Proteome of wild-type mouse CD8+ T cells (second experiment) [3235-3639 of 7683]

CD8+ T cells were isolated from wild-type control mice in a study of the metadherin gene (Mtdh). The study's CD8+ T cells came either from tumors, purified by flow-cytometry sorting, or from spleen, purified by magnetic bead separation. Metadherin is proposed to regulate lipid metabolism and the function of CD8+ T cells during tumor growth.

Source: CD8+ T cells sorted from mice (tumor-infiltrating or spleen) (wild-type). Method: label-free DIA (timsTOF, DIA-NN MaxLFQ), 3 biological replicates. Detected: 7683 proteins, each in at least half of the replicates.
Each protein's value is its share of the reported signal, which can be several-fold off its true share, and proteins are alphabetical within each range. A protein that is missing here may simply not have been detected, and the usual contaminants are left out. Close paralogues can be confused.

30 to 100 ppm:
- Abhd14b (Putative protein-lysine deacylase ABHD14B) [Q8VCR7]
- Abi3 (ABI gene family member 3) [Q8BYZ1]
- Abitram (Protein Abitram) [Q80ZQ9]
- Acaca (Acetyl-CoA carboxylase 1) [Q5SWU9]
- Acap2 (Arf-GAP with coiled-coil, ANK repeat and PH domain-containing protein 2) [Q6ZQK5]
- Acot8 (Acyl-coenzyme A thioesterase 8) [P58137]
- Actr10 (Actin-related protein 10) [Q9QZB7]
- Acyp1 (Acylphosphatase-1) [P56376]
- Adam17 (Disintegrin and metalloproteinase domain-containing protein 17) [Q9Z0F8]
- Adcy7 (Adenylate cyclase type 7) [P51829]
- Ado (2-aminoethanethiol dioxygenase) [Q6PDY2]
- Agl (Glycogen debranching enzyme) [F8VPN4]
- Agpat3 (1-acyl-sn-glycerol-3-phosphate acyltransferase gamma) [Q9D517]
- Ahcyl2 (Putative adenosylhomocysteinase 3) [Q68FL4]
- Akt2 (RAC-beta serine/threonine-protein kinase) [Q60823]
- Aldh1l2 (Mitochondrial 10-formyltetrahydrofolate dehydrogenase) [Q8K009]
- Aldoc (Fructose-bisphosphate aldolase C) [P05063]
- Alg1 (Chitobiosyldiphosphodolichol beta-mannosyltransferase) [Q921Q3]
- Alg8 (Dolichyl pyrophosphate Glc1Man9GlcNAc2 alpha-1,3-glucosyltransferase) [Q6P8H8]
- Alkbh5 (RNA demethylase ALKBH5) [Q3TSG4]
- Als2cl (ALS2 C-terminal-like protein) [Q60I26]
- Ankh (Mineralization regulator ANKH) [Q9JHZ2]
- Ankle2 (Ankyrin repeat and LEM domain-containing protein 2) [Q6P1H6]
- Ankrd17 (Ankyrin repeat domain-containing protein 17) [Q99NH0]
- Ankzf1 (tRNA endonuclease ANKZF1) [Q80UU1]
- Ano10 (Anoctamin-10) [Q8BH79]
- Ap1g2 (AP-1 complex subunit gamma-like 2) [O88512]
- Arhgap10 (Rho GTPase-activating protein 10) [Q6Y5D8]
- Arpp19 (cAMP-regulated phosphoprotein 19) [P56212]
- Aspscr1 (Tether containing UBX domain for GLUT4) [Q8VBT9]
- Ate1 (Arginyl-tRNA--protein transferase 1) [Q9Z2A5]
- Atg16l1 (Autophagy-related protein 16-1) [Q8C0J2]
- Atp1b1 (Sodium/potassium-transporting ATPase subunit beta-1) [P14094]
- Atr (Serine/threonine-protein kinase ATR) [Q9JKK8]
- Baz1a (Bromodomain adjacent to zinc finger domain protein 1A) [O88379]
- Bbx (HMG box transcription factor BBX) [Q8VBW5]
- Bccip (BRCA2 and CDKN1A-interacting protein) [Q9CWI3]
- Bcl2 (Apoptosis regulator Bcl-2) [P10417]
- Bltp2 (Bridge-like lipid transfer protein family member 2) [Q5SYL3]
- Bnc2 (Zinc finger protein basonuclin-2) [Q8BMQ3]
- Bop1 (Ribosome biogenesis protein BOP1) [P97452]
- Bpnt2 (Golgi-resident adenosine 3',5'-bisphosphate 3'-phosphatase) [Q80V26]
- Brd3 (Bromodomain-containing protein 3) [Q8K2F0]
- Brox (BRO1 domain-containing protein BROX) [Q8K2Q7]
- Brpf1 (Peregrin) [B2RRD7]
- Camlg (Guided entry of tail-anchored proteins factor CAMLG) [P49070]
- Camp (Cathelicidin antimicrobial peptide) [P51437]
- Card9 (Caspase recruitment domain-containing protein 9) [A2AIV8]
- Casp12 (Caspase-12) [O08736]
- Casp7 (Caspase-7) [P97864]
- Cav1 (Caveolin-1) [P49817]
- Ccdc134 (Coiled-coil domain-containing protein 134) [Q8C7V8]
- Ccnk (Cyclin-K) [O88874]
- Cd3e (T-cell surface glycoprotein CD3 epsilon chain) [P22646]
- Cd84 (SLAM family member 5) [Q18PI6]
- Cdc42bpg (Serine/threonine-protein kinase MRCK gamma) [Q80UW5]
- Cdh2 (Cadherin-2) [P15116]
- Cdk4 (Cyclin-dependent kinase 4) [P30285]
- Cggbp1 (CGG triplet repeat-binding protein 1) [Q8BHG9]
- Chd1 (Chromodomain-helicase-DNA-binding protein 1) [P40201]
- Chmp2b (Charged multivesicular body protein 2b) [Q8BJF9]
- Ciapin1 (Anamorsin) [Q8WTY4]
- Cic (Protein capicua homolog) [Q924A2]
- Cirbp (Cold-inducible RNA-binding protein) [P60824]
- Clasrp (CLK4-associating serine/arginine rich protein) [Q8CFC7]
- Cln5 (Bis(monoacylglycero)phosphate synthase CLN5) [Q3UMW8]
- Clptm1l (Lipid scramblase CLPTM1L) [Q8BXA5]
- Cog7 (Conserved oligomeric Golgi complex subunit 7) [Q3UM29]
- Col1a1 (Collagen alpha-1(I) chain) [P11087]
- Coq5 (2-methoxy-6-polyprenyl-1,4-benzoquinol methylase, mitochondrial) [Q9CXI0]
- Csnk1d (Casein kinase I isoform delta) [Q9DC28]
- Csnk2a2 (Casein kinase II subunit alpha') [O54833]
- Cstf1 (Cleavage stimulation factor subunit 1) [Q99LC2]
- Cstf2 (Cleavage stimulation factor subunit 2) [Q8BIQ5]
- Cux1 (Homeobox protein cut-like 1) [P53564]
- Cwc22 (Pre-mRNA-splicing factor CWC22 homolog) [Q8C5N3]
- Daxx (Death domain-associated protein 6) [O35613]
- Dbi (Acyl-CoA-binding protein) [P31786]
- Dbr1 (Lariat debranching enzyme) [Q923B1]
- Dbt (Lipoamide acyltransferase component of branched-chain alpha-keto acid dehydrogenase complex, mitochondrial) [P53395]
- Dcaf7 (DDB1- and CUL4-associated factor 7) [P61963]
- Ddhd2 (Triacylglycerol hydrolase DDHD2) [Q80Y98]
- Dera (Deoxyribose-phosphate aldolase) [Q91YP3]
- Derpc (Decreased expression in renal and prostate cancer protein) [P0CG14]
- Dffa (DNA fragmentation factor subunit alpha) [O54786]
- Dgke (Diacylglycerol kinase epsilon) [Q9R1C6]
- Dglucy (D-glutamate cyclase, mitochondrial) [Q8BH86]
- Dhx30 (ATP-dependent RNA helicase DHX30) [Q99PU8]
- Dido1 (Death-inducer obliterator 1) [Q8C9B9]
- Dis3l2 (DIS3-like exonuclease 2) [Q8CI75]
- Dmxl1 (DmX-like protein 1) [Q6PNC0]
- Dnajb4 (DnaJ homolog subfamily B member 4) [Q9D832]
- Dnajc3 (DnaJ homolog subfamily C member 3) [Q91YW3]
- Dock7 (Dedicator of cytokinesis protein 7) [Q8R1A4]
- Dtx3l (E3 ubiquitin-protein ligase DTX3L) [Q3UIR3]
- Dvl1 (Segment polarity protein dishevelled homolog DVL-1) [P51141]
- Dvl2 (Segment polarity protein dishevelled homolog DVL-2) [Q60838]
- Dynlrb1 (Dynein light chain roadblock-type 1) [P62627]
- Egln1 (Egl nine homolog 1) [Q91YE3]
- Eif1 (Eukaryotic translation initiation factor 1) [P48024]
- Elp5 (Elongator complex protein 5) [Q99L85]
- Emc6 (ER membrane protein complex subunit 6) [Q9CQW0]
- Eml2 (Echinoderm microtubule-associated protein-like 2) [Q7TNG5]
- Endog (Endonuclease G, mitochondrial) [O08600]
- Ephx1 (Epoxide hydrolase 1) [Q9D379]
- Ergic2 (Endoplasmic reticulum-Golgi intermediate compartment protein 2) [Q9CR89]
- Exoc1 (Exocyst complex component 1) [Q8R3S6]
- Exoc8 (Exocyst complex component 8) [Q6PGF7]
- Fam114a2 (Protein FAM114A2) [Q8VE88]
- Fam50a (Protein FAM50A) [Q9WV03]
- Fam98c (Family with sequence similarity 98, member C) [E9PYD1]
- Farp1 (FERM, ARHGEF and pleckstrin domain-containing protein 1) [F8VPU2]
- Fars2 (Phenylalanine--tRNA ligase, mitochondrial) [Q99M01]
- Fbln2 (Fibulin-2) [P37889]
- Fbxo22 (F-box only protein 22) [Q78JE5]
- Fermt2 (Fermitin family homolog 2) [Q8CIB5]
- Fes (Tyrosine-protein kinase Fes/Fps) [P16879]
- Fli1 (Friend leukemia integration 1 transcription factor) [P26323]
- Fntb (Protein farnesyltransferase subunit beta) [Q8K2I1]
- Frmd8 (FERM domain-containing protein 8) [Q3UFK8]
- Fryl (FRY like transcription coactivator) [F8VQ05]
- Gale (UDP-glucose 4-epimerase) [Q8R059]
- Gas7 (Growth arrest-specific protein 7) [Q60780]
- Gdpgp1 (GDP-D-glucose phosphorylase 1) [Q3TLS3]
- Gga2 (ADP-ribosylation factor-binding protein GGA2) [Q6P5E6]
- Git1 (ARF GTPase-activating protein GIT1) [Q68FF6]
- Gmip (GEM-interacting protein) [Q6PGG2]
- Gnao1 (Guanine nucleotide-binding protein G(o) subunit alpha) [P18872]
- Gnl1 (Guanine nucleotide-binding protein-like 1) [P36916]
- Golt1b (Vesicle transport protein GOT1B) [Q9CR60]
- Gosr1 (Golgi SNAP receptor complex member 1) [O88630]
- Grpel1 (GrpE protein homolog 1, mitochondrial) [Q99LP6]
- Gtf2b (Transcription initiation factor IIB) [P62915]
- H1f10 (H1.10 linker histone) [A0A991ENW0]
- H2-Aa (H-2 class II histocompatibility antigen, A-K alpha chain) [P01910]
- Hck (Tyrosine-protein kinase HCK) [P08103]
- Hdac3 (Histone deacetylase 3) [O88895]
- Heatr5a (HEAT repeat-containing protein 5A) [Q5PRF0]
- Hikeshi (Protein Hikeshi) [Q9DD02]
- Hmgcs1 (Hydroxymethylglutaryl-CoA synthase, cytoplasmic) [Q8JZK9]
- Hpf1 (Histone PARylation factor 1) [Q8CFE2]
- Hpgds (Hematopoietic prostaglandin D synthase) [Q9JHF7]
- Hsd17b8 ((3R)-3-hydroxyacyl-CoA dehydrogenase) [P50171]
- Hspbp1 (Hsp70-binding protein 1) [Q99P31]
- Htt (Huntingtin) [P42859]
- Ifnar2 (Interferon alpha/beta receptor 2) [O35664]
- Ighg2b (Immunoglobulin heavy constant gamma 2B) [P01867]
- Ighv1-31 (Immunoglobulin heavy variable 1-31) [A0A075B5V1]
- Igtp (Immunity-related GTPase family M protein 3) [Q9DCE9]
- Ikbkb (Inhibitor of nuclear factor kappa-B kinase subunit beta) [O88351]
- Imp4 (U3 small nucleolar ribonucleoprotein protein IMP4) [Q8VHZ7]
- IntS13 (Integrator complex subunit 13) [Q8QZV7]
- Iqsec1 (IQ motif and SEC7 domain-containing protein 1) [Q8R0S2]
- Irak1 (Interleukin-1 receptor-associated kinase 1) [Q62406]
- Irak4 (Interleukin-1 receptor-associated kinase 4) [Q8R4K2]
- Isoc2a (Isochorismatase domain-containing protein 2A) [P85094]
- Jpt2 (Jupiter microtubule associated homolog 2) [Q6PGH2]
- Junb (Transcription factor JunB) [P09450]
- Kbtbd11 (Kelch repeat and BTB domain-containing protein 11) [Q8BNW9]
- Kif11 (Kinesin-like protein KIF11) [Q6P9P6]
- Kif15 (Kinesin-like protein KIF15) [Q6P9L6]
- Klf3 (Krueppel-like factor 3) [Q60980]
- Klhl22 (Kelch-like protein 22) [Q99JN2]
- Kmt2b (Histone-lysine N-methyltransferase 2B) [O08550]
- Lancl2 (LanC-like protein 2) [Q9JJK2]
- Las1l (Ribosomal biogenesis protein LAS1L) [A2BE28]
- Lgals7 (Galectin-7) [O54974]
- Lig3 (DNA ligase 3) [P97386]
- Lrrk1 (Leucine-rich repeat serine/threonine-protein kinase 1) [Q3UHC2]
- Ltf (Lactotransferrin) [P08071]
- Ly75 (Lymphocyte antigen 75) [Q60767]
- Ly86 (Lymphocyte antigen 86) [O88188]
- Lzic (Protein LZIC) [Q8K3C3]
- Mak16 (Protein MAK16 homolog) [Q8BGS0]
- Man2b2 (Epididymis-specific alpha-mannosidase) [O54782]
- Map2 (Microtubule-associated protein 2) [P20357]
- Marcksl1 (MARCKS-related protein) [P28667]
- Mbd2 (Methyl-CpG-binding domain protein 2) [Q9Z2E1]
- Meak7 (MTOR-associated protein MEAK7) [Q8K0P3]
- Mertk (Tyrosine-protein kinase Mer) [Q60805]
- Mettl1 (tRNA (guanine-N(7)-)-methyltransferase) [Q9Z120]
- Mfn1 (Mitofusin-1) [Q811U4]
- Mgat2 (Alpha-1,6-mannosyl-glycoprotein 2-beta-N-acetylglucosaminyltransferase) [Q921V5]
- Mia2 (Melanoma inhibitory activity protein 2) [Q91ZV0]
- Mindy2 (Ubiquitin carboxyl-terminal hydrolase MINDY-2) [Q6PDI6]
- Mios (GATOR2 complex protein MIOS) [Q8VE19]
- Mlkl (Mixed lineage kinase domain-like protein) [Q9D2Y4]
- Morf4l1 (Mortality factor 4-like protein 1) [P60762]
- Mospd2 (Motile sperm domain-containing protein 2) [Q9CWP6]
- Mrpl17 (Large ribosomal subunit protein bL17m) [Q9D8P4]
- Mrpl39 (Large ribosomal subunit protein mL39) [Q9JKF7]
- Mrpl47 (Large ribosomal subunit protein uL29m) [Q8K2Y7]
- Mrps18b (Small ribosomal subunit protein mS40) [Q99N84]
- Mrps26 (Small ribosomal subunit protein mS26) [Q80ZS3]
- Mrrf (Ribosome-recycling factor, mitochondrial) [Q9D6S7]
- Mtfr1l (Mitochondrial fission regulator 1-like) [Q9CWE0]
- Mtif2 (Translation initiation factor IF-2, mitochondrial) [Q91YJ5]
- Mtmr2 (Phosphatidylinositol-3,5-bisphosphate 3-phosphatase MTMR2) [Q9Z2D1]
- Myo1b (Unconventional myosin-Ib) [P46735]
- Nagpa (N-acetylglucosamine-1-phosphodiester alpha-N-acetylglucosaminidase) [Q8BJ48]
- Nat10 (RNA cytidine acetyltransferase) [Q8K224]
- Ndc1 (Nucleoporin NDC1) [Q8VCB1]
- Ndufa5 (NADH dehydrogenase [ubiquinone] 1 alpha subcomplex subunit 5) [Q9CPP6]
- Ndufaf2 (NADH dehydrogenase [ubiquinone] 1 alpha subcomplex assembly factor 2) [Q59J78]
- Ndufb1 (NADH dehydrogenase [ubiquinone] 1 beta subcomplex subunit 1) [P0DN34]
- Ndufs6 (NADH dehydrogenase [ubiquinone] iron-sulfur protein 6, mitochondrial) [P52503]
- Nfatc2 (Nuclear factor of activated T-cells, cytoplasmic 2) [Q60591]
- Nfs1 (Cysteine desulfurase) [Q9Z1J3]
- Nipbl (Nipped-B-like protein) [Q6KCD5]
- Nme3 (Nucleoside diphosphate kinase 3) [Q9WV85]
- Nme7 (Nucleoside diphosphate kinase homolog 7) [Q9QXL8]
- Nob1 (RNA-binding protein NOB1) [Q8BW10]
- Noc3l (Nucleolar complex protein 3 homolog) [Q8VI84]
- Nol8 (Nucleolar protein 8) [Q3UHX0]
- Nop14 (Nucleolar protein 14) [Q8R3N1]
- Nosip (Nitric oxide synthase-interacting protein) [Q9D6T0]
- Notch2 (Neurogenic locus notch homolog protein 2) [O35516]
- Nqo2 (Ribosyldihydronicotinamide dehydrogenase [quinone]) [Q9JI75]
- Nrm (Nurim) [Q8VC65]
- Nub1 (NEDD8 ultimate buster 1) [P54729]
- Nubp1 (Cytosolic Fe-S cluster assembly factor NUBP1) [Q9R060]
- Nudt16 (U8 snoRNA-decapping enzyme) [Q6P3D0]
- Nup188 (Nucleoporin NUP188) [Q6ZQH8]
- Nvl (Nuclear valosin-containing protein-like) [Q9DBY8]
- Oga (Protein O-GlcNAcase) [Q9EQQ9]
- Ogfr (Opioid growth factor receptor) [Q99PG2]
- Os9 (Protein OS-9) [Q8K2C7]
- Osbpl3 (Oxysterol-binding protein-related protein 3) [Q9DBS9]
- Osgep (tRNA N6-adenosine threonylcarbamoyltransferase) [Q8BWU5]
- Otud6b (Deubiquitinase OTUD6B) [Q8K2H2]
- Oxnad1 (Oxidoreductase NAD-binding domain-containing protein 1) [Q8VE38]
- Oxsm (3-oxoacyl-[acyl-carrier-protein] synthase, mitochondrial) [Q9D404]
- Pafah2 (Platelet-activating factor acetylhydrolase 2, cytoplasmic) [Q8VDG7]
- Pag1 (Phosphoprotein associated with glycosphingolipid-enriched microdomains 1) [Q3U1F9]
- Paxbp1 (PAX3- and PAX7-binding protein 1) [P58501]
- Pbrm1 (Protein polybromo-1) [Q8BSQ9]
- Pde2a (cGMP-dependent 3',5'-cyclic phosphodiesterase) [Q922S4]
- Pdk3 ([Pyruvate dehydrogenase (acetyl-transferring)] kinase isozyme 3, mitochondrial) [Q922H2]
- Pdlim4 (PDZ and LIM domain protein 4) [P70271]
- Pdp1 ([Pyruvate dehydrogenase [acetyl-transferring]]-phosphatase 1, mitochondrial) [Q3UV70]
- Pdpk1 (3-phosphoinositide-dependent protein kinase 1) [Q9Z2A0]
- Pdzd8 (PDZ domain-containing protein 8) [B9EJ80]
- Peak1 (Inactive tyrosine-protein kinase PEAK1) [Q69Z38]
- Pfkfb2 (6-phosphofructo-2-kinase/fructose-2,6-bisphosphatase 2) [P70265]
- Pggt1b (Geranylgeranyl transferase type-1 subunit beta) [Q8BUY9]
- Pgm2l1 (Glucose 1,6-bisphosphate synthase) [Q8CAA7]
- Pik3r6 (Phosphoinositide 3-kinase regulatory subunit 6) [Q3U6Q4]
- Pitpnb (Phosphatidylinositol transfer protein beta isoform) [P53811]
- Plekha2 (Pleckstrin homology domain-containing family A member 2) [Q9ERS5]
- Pofut1 (GDP-fucose protein O-fucosyltransferase 1) [Q91ZW2]
- Poglut2 (Protein O-glucosyltransferase 2) [Q9JHP7]
- Pold1 (DNA polymerase delta catalytic subunit) [P52431]
- Polr1d (DNA-directed RNA polymerases I and III subunit RPAC2) [P97304]
- Pop7 (Ribonuclease P protein subunit p20) [Q9DCH2]
- Ppfia1 (Ppfia1 protein) [B2RXQ2]
- Ppil2 (RING-type E3 ubiquitin-protein ligase PPIL2) [Q9D787]
- Ppil4 (Peptidyl-prolyl cis-trans isomerase-like 4) [Q9CXG3]
- Ppm1b (Protein phosphatase 1B) [P36993]
- Ppp2r5a (Serine/threonine-protein phosphatase 2A 56 kDa regulatory subunit alpha isoform) [Q6PD03]
- Ppp2r5c (Serine/threonine-protein phosphatase 2A 56 kDa regulatory subunit gamma isoform) [Q60996]
- Ppp4r3a (Serine/threonine-protein phosphatase 4 regulatory subunit 3A) [Q6P2K6]
- Pqbp1 (Polyglutamine-binding protein 1) [Q91VJ5]
- Prkar2a (cAMP-dependent protein kinase type II-alpha regulatory subunit) [P12367]
- Psme3ip1 (PSME3-interacting protein) [Q91WE2]
- Ptdss1 (Phosphatidylserine synthase 1) [Q99LH2]
- Pus7 (Pseudouridylate synthase 7 homolog) [Q91VU7]
- Qrich1 (Transcriptional regulator QRICH1) [Q3UA37]
- Qtrt1 (Queuine tRNA-ribosyltransferase catalytic subunit 1) [Q9JMA2]
- Rabep2 (Rab GTPase-binding effector protein 2) [Q91WG2]
- Rabl6 (Rab-like protein 6) [Q5U3K5]
- Rad50 (DNA repair protein RAD50) [P70388]
- Ralbp1 (RalA-binding protein 1) [Q62172]
- Rapgef2 (Rap guanine nucleotide exchange factor 2) [Q8CHG7]
- Rasa3 (Ras GTPase-activating protein 3) [Q60790]
- Rasa4 (Ras GTPase-activating protein 4) [Q6PFQ7]
- Rasal3 (RAS protein activator like-3) [Q8C2K5]
- Rassf1 (Ras association domain-containing protein 1) [Q99MK9]
- Rbm12b2 (RNA-binding protein 12B-B) [Q66JV4]
- Rbm15 (RNA-binding protein 15) [Q0VBL3]
- Rbsn (Rabenosyn-5) [Q80Y56]
- Rbx1 (E3 ubiquitin-protein ligase RBX1) [P62878]
- Rexo2 (Oligoribonuclease, mitochondrial) [Q9D8S4]
- Rexo4 (RNA exonuclease 4) [Q6PAQ4]
- Rmdn1 (Regulator of microtubule dynamics protein 1) [Q9DCV4]
- Rnasel (2-5A-dependent ribonuclease) [Q05921]
- Rnf214 (RING finger protein 214) [Q8BFU3]
- Rnf40 (E3 ubiquitin-protein ligase BRE1B) [Q3U319]
- Rpl7l1 (Large ribosomal subunit protein uL30-like 1) [Q9D8M4]
- Rpp30 (Ribonuclease P protein subunit p30) [O88796]
- Rps6ka4 (Ribosomal protein S6 kinase alpha-4) [Q9Z2B9]
- Rrm2 (Ribonucleoside-diphosphate reductase subunit M2) [P11157]
- Rrp12 (RRP12-like protein) [Q6P5B0]
- Rrp15 (RRP15-like protein) [Q9CYX7]
- Rrs1 (Ribosome biogenesis regulatory protein homolog) [Q9CYH6]
- Rspry1 (RING finger and SPRY domain-containing protein 1) [Q8BVR6]
- RTRAF (RNA transcription, translation and transport factor protein) [Q9CQE8]
- Saal1 (Protein SAAL1) [Q9D2C2]
- Sat2 (Thialysine N-epsilon-acetyltransferase) [Q6P8J2]
- Sbf1 (Myotubularin-related protein 5) [Q6ZPE2]
- Sbno1 (Protein strawberry notch homolog 1) [Q689Z5]
- Scaf11 (SR-related CTD-associated factor 11) [E9PZM7]
- Scd2 (Stearoyl-CoA desaturase 2) [P13011]
- Scrib (Protein scribble homolog) [Q80U72]
- Sec24a (Protein transport protein Sec24A) [Q3U2P1]
- Sel1l (Protein sel-1 homolog 1) [Q9Z2G6]
- Septin5 (Septin-5) [Q9Z2Q6]
- Sil1 (Nucleotide exchange factor SIL1) [Q9EPK6]
- Slc12a2 (Solute carrier family 12 member 2) [P55012]
- Slc12a7 (Solute carrier family 12 member 7) [Q9WVL3]
- Slc12a9 (Solute carrier family 12 member 9) [Q99MR3]
- Slc4a1 (Band 3 anion transport protein) [P04919]
- Slc7a8 (Large neutral amino acids transporter small subunit 2) [Q9QXW9]
- Slc9a9 (Sodium/hydrogen exchanger 9) [Q8BZ00]
- Slfn5 (Schlafen family member 5) [Q8CBA2]
- Smad2 (Mothers against decapentaplegic homolog 2) [Q62432]
- Smpdl3a (Cyclic GMP-AMP phosphodiesterase SMPDL3A) [P70158]
- Snap47 (Synaptosomal-associated protein 47) [Q8R570]
- Spryd4 (SPRY domain-containing protein 4) [Q91WK1]
- Srd5a3 (Polyprenal reductase) [Q9WUP4]
- Srp19 (Signal recognition particle 19 kDa protein) [Q9D7A6]
- Srp9 (Signal recognition particle 9 kDa protein) [P49962]
- Stard3nl (STARD3 N-terminal-like protein) [Q9DCI3]
- Stat2 (Signal transducer and activator of transcription 2) [Q9WVL2]
- Stim2 (Stromal interaction molecule 2) [P83093]
- Stk38 (Serine/threonine-protein kinase 38) [Q91VJ4]
- Strip1 (Striatin-interacting protein 1) [Q8C079]
- Sts (Steryl-sulfatase) [P50427]
- Sumf1 (Formylglycine-generating enzyme) [Q8R0F3]
- Sumf2 (Inactive C-alpha-formylglycine-generating enzyme 2) [Q8BPG6]
- Supv3l1 (ATP-dependent RNA helicase SUPV3L1, mitochondrial) [Q80YD1]
- Syap1 (Synapse-associated protein 1) [Q9D5V6]
- Syne2 (Nesprin-2) [Q6ZWQ0]
- Syngr1 (Synaptogyrin-1) [O55100]
- Taco1 (Translational activator of cytochrome c oxidase 1) [Q8K0Z7]
- Taok3 (Serine/threonine-protein kinase TAO3) [Q8BYC6]
- Tars2 (Threonine--tRNA ligase, mitochondrial) [Q3UQ84]
- Tbc1d12 (TBC1 domain family member 12) [Q6A039]
- Tbca (Tubulin-specific chaperone A) [P48428]
- Tbce (Tubulin-specific chaperone E) [Q8CIV8]
- Tbk1 (Serine/threonine-protein kinase TBK1) [Q9WUN2]
- Tesl1 (Testin) [B1AXB9]
- Tgtp2/Tgtp1 (T-cell-specific guanine nucleotide triphosphate-binding protein 2) [Q3T9E4]
- Thoc7 (THO complex subunit 7 homolog) [Q7TMY4]
- Tle3 (Transducin-like enhancer protein 3) [Q08122]
- Tlr7 (Toll-like receptor 7) [P58681]
- Tm2d3 (TM2 domain-containing protein 3) [Q8BJ83]
- Tmed1 (Transmembrane emp24 domain-containing protein 1) [Q3V009]
- Tmem160 (Transmembrane protein 160) [Q9D938]
- Tmem167a (Protein kish-A) [Q9CR64]
- Tmem214 (Transmembrane protein 214) [Q8BM55]
- Tmem254 (Transmembrane protein 254) [P0DN89]
- Tmf1 (TATA element modulatory factor) [B9EKI3]
- Tnfrsf1b (Tumor necrosis factor receptor superfamily member 1B) [P25119]
- Tor1b (Torsin-1B) [Q9ER41]
- Tp53rkb (EKC/KEOPS complex subunit Tp53rkb) [Q99PW4]
- Traf6 (TNF receptor-associated factor 6) [P70196]
- Trappc12 (Trafficking protein particle complex subunit 12) [Q8K2L8]
- Trappc6b (Trafficking protein particle complex subunit 6B) [Q9D289]
- Trappc8 (Trafficking protein particle complex 8) [A0A286YCX6]
- Trim25 (E3 ubiquitin/ISG15 ligase TRIM25) [Q61510]
- Tsnax (Translin-associated protein X) [Q9QZE7]
- Ttc39b (Tetratricopeptide repeat protein 39B) [Q8BYY4]
- Txlna (Alpha-taxilin) [Q6PAM1]
- Txnl4a (Thioredoxin-like protein 4A) [P83877]
- Uba5 (Ubiquitin-like modifier-activating enzyme 5) [Q8VE47]
- Ubash3b (Ubiquitin-associated and SH3 domain-containing protein B) [Q8BGG7]
- Ube2h (Ubiquitin-conjugating enzyme E2 H) [P62257]
- Ube4a (Ubiquitin conjugation factor E4 A) [E9Q735]
- Ubp1 (Upstream-binding protein 1) [Q811S7]
- Ufl1 (E3 UFM1-protein ligase 1) [Q8CCJ3]
- Usp10 (Ubiquitin carboxyl-terminal hydrolase 10) [P52479]
- Usp15 (Ubiquitin carboxyl-terminal hydrolase 15) [Q8R5H1]
- Usp24 (Ubiquitin carboxyl-terminal hydrolase 24) [B1AY13]
- Usp36 (Ubiquitin carboxyl-terminal hydrolase 36) [B1AQJ2]
- Usp4 (Ubiquitin carboxyl-terminal hydrolase 4) [P35123]
- Utp4 (U3 small nucleolar RNA-associated protein 4 homolog) [Q8R2N2]
- Vps25 (Vacuolar protein-sorting-associated protein 25) [Q9CQ80]
- Vps41 (Vacuolar protein sorting-associated protein 41 homolog) [Q5KU39]
- Vps51 (Vacuolar protein sorting-associated protein 51 homolog) [Q3UVL4]
- Vps52 (Vacuolar protein sorting-associated protein 52 homolog) [Q8C754]
- Vps8 (Vacuolar protein sorting-associated protein 8 homolog) [Q0P5W1]
- Vsig4 (V-set and immunoglobulin domain containing 4) [F6TUL9]
- Vta1 (Vacuolar protein sorting-associated protein VTA1 homolog) [Q9CR26]
- Wbp4 (WW domain-binding protein 4) [Q61048]
- Wdfy2 (WD repeat and FYVE domain-containing protein 2) [Q8BUB4]
- Wdfy3 (WD repeat and FYVE domain-containing protein 3) [Q6VNB8]
- Wdr33 (pre-mRNA 3' end processing protein WDR33) [Q8K4P0]
- Wdr36 (WD repeat domain 36) [Q3TAQ9]
- Wdr75 (WD repeat-containing protein 75) [Q3U821]
- Xpnpep3 (Xaa-Pro aminopeptidase 3) [B7ZMP1]
- Xpo4 (Exportin-4) [Q9ESJ0]
- Ylpm1 (YLP motif-containing protein 1) [Q9R0I7]
- Ythdc1 (YTH domain-containing protein 1) [E9Q5K9]
- Yy1 (Transcriptional repressor protein YY1) [Q00899]
- Zap70 (Tyrosine-protein kinase ZAP-70) [P43404]
- Zc2hc1a (Zinc finger C2HC domain-containing protein 1A) [Q8BJH1]
- Zc3h13 (Zinc finger CCCH domain-containing protein 13) [E9Q784]
- Zc3h15 (Zinc finger CCCH domain-containing protein 15) [Q3TIV5]
- Zc3hc1 (Zinc finger C3HC-type protein 1) [Q80YV2]
- Zcchc8 (Zinc finger CCHC domain-containing protein 8) [Q9CYA6]
- Zfpl1 (Zinc finger protein-like 1) [Q9DB43]
- Zmym4 (Zinc finger MYM-type protein 4) [A2A791]
- Znf592 (Zinc finger protein 592) [Q8BHZ4]
- Znf622 (Cytoplasmic 60S subunit biogenesis factor ZNF622) [Q91VY9]
- Zw10 (Centromere/kinetochore protein zw10 homolog) [O54692]